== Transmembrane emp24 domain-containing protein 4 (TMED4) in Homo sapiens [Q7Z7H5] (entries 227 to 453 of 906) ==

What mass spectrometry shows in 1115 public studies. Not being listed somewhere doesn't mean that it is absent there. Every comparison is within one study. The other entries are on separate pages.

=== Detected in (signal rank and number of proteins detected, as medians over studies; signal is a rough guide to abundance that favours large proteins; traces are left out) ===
epidermis: #1200 of 2600 (1 study)
liver endothelial cells: #2100 of 8400 (1 study)
OMM2.3 cells: #1300 of 3300 (1 study)
liver metastasis: #1900 of 7000 (1 study)
stem cell-derived cardiomyocyte aggregates: #1400 of 4000 (1 study)
HFFF2 cells: #1900 of 6700 (1 study)
duodenum: #790 of 1200 (1 study)
iPSC-derived cardioids: #1600 of 4600 (1 study)
cortical organoids: #1600 of 4900 (4 studies, 710 to 2600)
kidney tubules: #1600 of 5000 (1 study)
HFFF2 cells (Homo sapiens with Human betaherpesvirus 5): #1900 of 6800 (1 study)
PSN1 cells: #2200 of 8900 (1 study)
Hs 578T cells: #1800 of 5800 (1 study)
Huh7 cells (Homo sapiens with MERS coronavirus): #1900 of 6900 (1 study)
iPSC-derived midbrain progenitor cells: #1900 of 6700 (1 study)
HFFF-TERT fibroblasts (Homo sapiens with human cytomegalovirus): #1800 of 5800 (1 study)
neural progenitor cells: #2000 of 7300 (3 studies, 1700 to 3000)
skin organoid epidermis: #2000 of 7100 (1 study)
MKL-1 cells (Homo sapiens with Merkel cell polyomavirus): #1500 of 3900 (1 study)
maternal-fetal contact region: #810 of 1200 (1 study)
brain endothelial cells: #2100 of 8500 (1 study)
kidney cortex: #1600 of 4600 (2 studies, 1500 to 1700)
BEAS-2B cells: #1700 of 5100 (2 studies, 1600 to 1800)
EGI-1 cells: #1800 of 5800 (1 study)
A673 cells: #1800 of 5900 (2 studies, 1200 to 2400)
urinary bladder: #1600 of 4600 (1 study)
cerebral cortex: #1800 of 5600 (3 studies, 1400 to 3800)
SK-N-BE(2) cells: #1900 of 6600 (2 studies, 1000 to 2800)
pancreatic stellate cells: #1500 of 4200 (1 study)
NCI-H23 cells: #1800 of 6100 (2 studies, 1400 to 2300)
T-REx-293 cells: #2000 of 7100 (2 studies, 1500 to 2500)
colorectal tumor: #1700 of 5100 (4 studies, 1200 to 2600)
induced neurons: #2000 of 6700 (4 studies, 1000 to 3300)
bone marrow mesenchymal stromal cells: #1700 of 4800 (2 studies, 1600 to 1700)
iPSC-derived cortical neurons: #1800 of 5500 (2 studies, 1600 to 1900)
MUTZ-3 cells: #1500 of 4200 (1 study)
U251 cells: #1800 of 5400 (3 studies, 1500 to 2500)
SEM cells: #2200 of 8100 (1 study)
CD4+CCR6+ T cells: #1700 of 5000 (1 study)
myospheres: #1200 of 2500 (1 study)
melanoma: #2100 of 7300 (3 studies, 1900 to 2600)
peripheral blood leukocytes: #1500 of 4100 (1 study)
colorectal adenoma: #1700 of 5200 (2 studies, 1300 to 2200)
RD cells: #2100 of 7700 (2 studies, 1600 to 2600)
HEK293 cells: #1900 of 6400 (41 studies, middle half 1600 to 2700)
ERα-CALUX cells: #1700 of 4700 (1 study)
lymph node: #1100 of 2000 (1 study)
JSQ-3 cells: #1400 of 3300 (1 study)
mobilized peripheral blood CD34+ cells: #2200 of 8300 (1 study)
lung: #1500 of 4000 (8 studies, middle half 1100 to 2100)
meninges: #1400 of 3100 (1 study)
soleus muscle: #1700 of 4700 (2 studies, 1400 to 1900)
anterior lens capsule: #1800 of 5500 (1 study)
A431 cells: #2200 of 7900 (3 studies, 1400 to 2400)
EOL-1 cells: #1900 of 5900 (1 study)
bladder cancer cell lines: #1700 of 4900 (1 study)
meningioma: #1100 of 2100 (1 study)
liver sinusoidal endothelial cells: #2000 of 6800 (1 study)
breast: #2000 of 6600 (2 studies)
Caco-2 cells (Homo sapiens with Severe acute respiratory syndrome coronavirus 2): #1800 of 5100 (4 studies, 940 to 2100)
thrombus: #1200 of 2300 (1 study)
SK-MEL-2 cells: #2000 of 6600 (1 study)
ReN-derived astrocytes: #1200 of 2300 (1 study)
cardiac endothelial cells: #2300 of 8400 (1 study)
skin mast cells: #1300 of 2900 (1 study)
293T cells: #2200 of 7600 (1 study)
cancer-associated fibroblasts: #2000 of 6700 (2 studies, 1200 to 2800)
medulloblastoma: #2200 of 7700 (2 studies, 1800 to 2600)
skin fibroblasts: #1700 of 4400 (7 studies, 1100 to 2400)
A549-ACE2 cells (Homo sapiens with Severe acute respiratory syndrome coronavirus 2): #1900 of 5700 (3 studies, 1800 to 2600)
SNU-387 cells: #2000 of 6300 (2 studies, 1900 to 2000)
A549 cells: #2000 of 6400 (23 studies, middle half 1600 to 2500)
hTERT RPE-1 cells: #2000 of 6100 (2 studies, 1600 to 2300)
MDA-MB-415 cells: #1600 of 4000 (1 study)
subcutaneous adipose tissue: #1700 of 4800 (2 studies, 1600 to 1800)
bone marrow plasma cells: #1800 of 4900 (2 studies, 820 to 2700)
gingival fibroblasts (Homo sapiens with Human alphaherpesvirus 1): #1800 of 5200 (1 study)
NCI-H292 cells: #1100 of 2000 (1 study)
hepatocytes: #1500 of 3500 (7 studies, 1100 to 2100)
adipose tissue mast cells: #1400 of 3000 (1 study)
osteoblasts: #2100 of 7100 (1 study)
cancer cell lines: #2100 of 6900 (2 studies, 1300 to 2900)
MM6 cells: #2000 of 5900 (1 study)
craniopharyngioma: #1500 of 3600 (1 study)
U2OS cells: #2000 of 6400 (15 studies, middle half 1600 to 3100)
MOLM-13 cells: #2200 of 7600 (2 studies, 2100 to 2300)
adipocytes: #1600 of 3700 (2 studies, 1100 to 2100)
CD8+ T cell clones: #1400 of 2800 (1 study)
Expi293F cells: #1500 of 3400 (1 study)
VL-17A cells: #2000 of 6100 (1 study)
Huh7 cells (Homo sapiens with Severe acute respiratory syndrome coronavirus 2): #2000 of 5900 (2 studies, 1400 to 2500)
HMEC-1 cells: #1500 of 3300 (1 study)
A549-ACE2 cells (Homo sapiens with Severe acute respiratory syndrome-related coronavirus): #1900 of 5700 (1 study)
OE19 cells: #1500 of 3200 (1 study)
iPSC-derived neurons: #2100 of 6900 (5 studies, 1700 to 5000)
293T cells (Homo sapiens with Severe acute respiratory syndrome coronavirus 2): #2200 of 7600 (1 study)
UPMM2 cells: #1400 of 3000 (1 study)
SNU-C5 cells (Homo sapiens with Escherichia coli): #2500 of 9100 (1 study)
Jurkat cells: #2100 of 6500 (14 studies, middle half 1500 to 2600)
NCI-H1975 cells: #1900 of 5500 (2 studies, 1700 to 2100)
JHOC-5 cells: #2100 of 6900 (2 studies, 2000 to 2300)
fibroblasts: #2000 of 5700 (4 studies, 1200 to 3100)
cerebral organoids: #1900 of 5400 (7 studies, 520 to 2800)
JeKo-1 cells: #1900 of 5500 (1 study)
HCC1937 cells: #1700 of 4100 (1 study)
A549 cells (Homo sapiens with Severe acute respiratory syndrome coronavirus 2): #1900 of 5500 (2 studies, 1400 to 2500)
H441 cells: #2300 of 7600 (3 studies, 600 to 2900)
HFF-1 cells (Homo sapiens with Human betaherpesvirus 5): #1900 of 5100 (1 study)
induced pluripotent stem cells: #2300 of 7700 (13 studies, middle half 2000 to 3400)
brain: #2000 of 5700 (2 studies, 1100 to 2800)
umbilical vein endothelial cells: #2000 of 5900 (3 studies, 2000 to 2600)
podocytes: #1400 of 2700 (2 studies, 1300 to 1400)
Mono-Mac-6 cells: #2000 of 6000 (1 study)
hepatic stellate cells: #2100 of 6400 (1 study)
SET-2 cells: #2000 of 5900 (1 study)
SU-DIPGXIII cells: #1300 of 2600 (1 study)
HEK293 Flp-In cells: #2400 of 8400 (1 study)
SQ20B cells: #1500 of 3200 (1 study)
LPS141 cells: #2200 of 6600 (1 study)
WaGa cells (Homo sapiens with Merkel cell polyomavirus): #1700 of 4200 (1 study)
colon cancer cells: #2100 of 6100 (1 study)
RPE1 cells: #1900 of 5100 (2 studies, 1700 to 2200)
honeycomb cyst airway: #1600 of 3500 (1 study)
monocyte-derived mature dendritic cells: #1700 of 3900 (1 study)
Huh7 cells: #2300 of 7400 (9 studies, middle half 1400 to 3000)
1411H cells: #1200 of 2100 (1 study)
neuroblastoma cells: #1700 of 3800 (1 study)
carotid atherosclerotic plaque: #1500 of 3000 (2 studies, 880 to 2100)
peripheral blood leukemia cells: #2000 of 5600 (3 studies, 2000 to 2500)
HaCaT cells: #2000 of 5800 (5 studies, 430 to 2200)
SK-OV-3 cells: #1700 of 3900 (2 studies)
fibroblasts (Homo sapiens with Human betaherpesvirus 5): #2200 of 6900 (1 study)
SNU-C5 cells: #2400 of 8000 (1 study)
MIA PaCa-2 cells: #2100 of 6100 (9 studies, middle half 1700 to 2300)
Flp-In 293 cells: #2400 of 7700 (1 study)
HUVEC: #2200 of 6500 (5 studies, 1700 to 3100)
HepAD38 cells: #1800 of 4400 (1 study)
MDA-MB-231 cells: #1900 of 4900 (28 studies, middle half 1400 to 2400)
HPNE cells: #1900 of 4900 (1 study)
left ventricle myocardium: #1500 of 2800 (1 study)
SK-BR-3 cells: #2000 of 5600 (3 studies, 1300 to 2100)
Ramos cells: #2200 of 6700 (2 studies, 2200 to 2300)
cytotrophoblast progenitor cells: #1500 of 2900 (1 study)
Hep3B2.1-7 cells: #2200 of 6600 (1 study)
T cells: #1700 of 3700 (5 studies, 1000 to 2300)
esophagus: #2100 of 5800 (3 studies, 680 to 4000)
THP-1 cells (Homo sapiens with Mycobacterium marinum): #1500 of 3100 (1 study)
RMG-1 cells: #1400 of 2500 (1 study)
MCF7-TR cells: #1600 of 3100 (1 study)
AMO-1 cells: #2000 of 5300 (1 study)
olfactory mucosa: #1600 of 3300 (1 study)
A549 cells (Homo sapiens with Influenza A virus): #2300 of 7100 (4 studies, 2100 to 2600)
head and neck squamous cell carcinoma tumor: #2700 of 9200 (1 study)
A549-ACE2 cells: #2100 of 5700 (3 studies, 1800 to 2600)
pluripotent stem cell-derived neurons: #1800 of 4100 (1 study)
skull bone marrow: #1800 of 4300 (1 study)
THP-1 cells: #2000 of 5100 (15 studies, middle half 1400 to 2500)
AML cells: #2100 of 5800 (4 studies, 1000 to 3500)
SW480 and SW620 cells: #1700 of 3700 (1 study)
CHLA-266 cells: #1500 of 2700 (1 study)
1321N1 cells: #2900 of 11000 (1 study)
MEG-01 cells: #2400 of 7300 (2 studies)
skin: #1700 of 3800 (6 studies, 520 to 3300)
mitral valve: #1500 of 3000 (1 study)
MD55A3 cells: #2500 of 7700 (1 study)
temporal cortex: #2000 of 4800 (2 studies, 1700 to 2200)
esophageal epithelium: #1400 of 2500 (1 study)
HFF-1 cells: #1900 of 4700 (4 studies, 1400 to 2000)
143B cells: #1900 of 4500 (1 study)
Huh7 xenograft tumor (Homo sapiens with Mus musculus): #1900 of 4400 (1 study)
HaCaT cells (Homo sapiens with Human alphaherpesvirus 1): #2200 of 5800 (1 study)
RERF-LC-KJ cells: #1600 of 3300 (1 study)
GAMG cells: #2400 of 7000 (2 studies, 1800 to 3000)
pericytes (Homo sapiens with Human immunodeficiency virus 1 with Severe acute respiratory syndrome coronavirus 2): #2300 of 6500 (1 study)
OCI-AML3 cells: #2100 of 5200 (2 studies, 1600 to 2500)
H1975 cells: #1600 of 3000 (1 study)
CD4+ CAR-T cells: #2000 of 5100 (1 study)
tear fluid: #1200 of 1800 (3 studies, 870 to 1400)
bronchial epithelial cells (Homo sapiens with Severe acute respiratory syndrome coronavirus 2): #2100 of 5400 (1 study)
MM.1S cells: #2200 of 5600 (6 studies, 1100 to 4800)
aortic endothelial cells: #2300 of 6100 (2 studies, 2200 to 2300)
CD8+ CAR-T cells: #2300 of 6400 (1 study)
type 1 skeletal muscle fibers: #1200 of 1900 (1 study)
Caco-2 cells: #1900 of 4500 (5 studies, 960 to 3300)
N/TERT-1 keratinocytes: #2400 of 6900 (1 study)
HT-29 cells: #2500 of 7500 (5 studies, 1100 to 4400)
HAP1 cells: #2400 of 7100 (9 studies, middle half 2300 to 2800)
MCF10A cells: #2300 of 6300 (7 studies, 1600 to 3900)
heart: #1900 of 4200 (3 studies, 1700 to 2100)
A549-hACE2 cells: #2400 of 6700 (1 study)
SF188 cells: #1500 of 2800 (1 study)
DU145 cells: #2300 of 6200 (2 studies, 2000 to 2600)
brainstem organoids: #1600 of 3000 (1 study)
MRC-5 cells (Homo sapiens with Simian adenovirus Y25 with Severe acute respiratory syndrome coronavirus 2): #2200 of 5900 (1 study)
interventricular septum: #2200 of 5400 (1 study)
adipose-derived stem cells: #1600 of 3100 (1 study)
UM-UC-3 cells: #2100 of 5200 (1 study)
T24 cells: #2600 of 7700 (2 studies, 1700 to 3400)
NCI-H660 cells: #2800 of 9500 (1 study)
OCI-AML2 cells: #2100 of 5200 (2 studies, 1900 to 2400)
fibroblastic foci: #1500 of 2700 (1 study)
LOUCY cells: #1800 of 3600 (1 study)
A375 cells: #2300 of 5900 (14 studies, middle half 1900 to 2700)
SiHa cells (Homo sapiens with Human papillomavirus type 16): #1800 of 3900 (1 study)
pericytes (Homo sapiens with Severe acute respiratory syndrome coronavirus 2): #2400 of 6500 (1 study)
bronchial epithelial cells (Homo sapiens with Severe acute respiratory syndrome-related coronavirus): #2200 of 5400 (1 study)
ARPE-19 cells: #2400 of 6600 (2 studies, 2200 to 2600)
lentoid bodies: #2800 of 8700 (1 study)
U937 cells: #2200 of 5400 (6 studies, 1800 to 4100)
C3A cells: #1700 of 3400 (1 study)
glioblastoma cells: #2100 of 5000 (6 studies, 1100 to 2600)
iPSC-derived macrophages: #2000 of 4500 (4 studies, 1400 to 2400)
MRC-5 cells: #2300 of 5900 (1 study)
QBI-293 cells: #2500 of 7000 (1 study)
brain microvascular endothelial cells: #2100 of 5100 (4 studies, 1500 to 2200)
bone marrow mesenchymal stem cells: #2200 of 5500 (2 studies, 1800 to 2700)
KG-1 cells: #2300 of 6000 (1 study)
urothelial tumor cells: #1800 of 3700 (1 study)
colorectal cancer organoids: #1800 of 3700 (2 studies, 760 to 2800)
A549-hACE2 cells (Homo sapiens with Severe acute respiratory syndrome coronavirus 2): #2400 of 6700 (1 study)
telencephalic organoids: #2300 of 5900 (1 study)
HEK293T cells: #2200 of 5700 (37 studies, middle half 1900 to 2700)
cardiac organoids: #2200 of 5200 (2 studies, 1400 to 2900)
diffuse intrinsic pontine glioma cells: #1500 of 2600 (1 study)
MCF7 and T47D cells: #2600 of 7400 (1 study)
peripheral blood mononuclear cells: #2400 of 6300 (3 studies, 1300 to 2900)
ascending colon: #1400 of 2300 (1 study)